# Pseudomonas aeruginosa PA3728 AAA family ATPase

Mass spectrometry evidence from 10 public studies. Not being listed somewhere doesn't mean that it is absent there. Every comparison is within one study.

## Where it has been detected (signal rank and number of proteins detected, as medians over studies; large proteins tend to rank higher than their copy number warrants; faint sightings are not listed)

cultured cells (Pseudomonas aeruginosa with Pseudomonas phage WCHPA-P1) | #960 of 3400 (1 study)
cultured cells (Pseudomonas aeruginosa with Pseudomonas phage phiKZ) | #1000 of 3000 (2 studies, 480 to 1600)
cultured cells | #1300 of 3100 (8 studies, middle half 900 to 1600)
intracellular in epithelial cells (Pseudomonas aeruginosa with Homo sapiens) | #2900 of 4200 (1 study)

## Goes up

carbenicillin (4 h) vs untreated 4 h control [Pseudomonas aeruginosa clinical isolate LESB58 grown in cation-adjusted Mueller-Hinton broth]: 4x (n=4)
carbenicillin (4 h) vs untreated 4 h control [Pseudomonas aeruginosa clinical isolate LESlike1 grown in cation-adjusted Mueller-Hinton broth]: 6.5x (n=4)

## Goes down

hydrogen peroxide (2 h) vs untreated 2 h control [Pseudomonas aeruginosa clinical isolate LESB58 grown in cation-adjusted Mueller-Hinton broth]: 1.7x (n=4)